Title: Homo sapiens Serine hydroxymethyltransferase (B4DJ63)

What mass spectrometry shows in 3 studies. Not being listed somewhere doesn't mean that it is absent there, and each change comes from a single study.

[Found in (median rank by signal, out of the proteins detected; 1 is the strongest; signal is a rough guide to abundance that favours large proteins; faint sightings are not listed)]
• KCNR cells  #100 of 8700 (1 study)
• MAST109 cells  #180 of 8700 (1 study)
• Mast97 cells  #180 of 8700 (1 study)
• SEM cells  #500 of 8100 (1 study)
• HMC3 cells  #3200 of 8200 (1 study)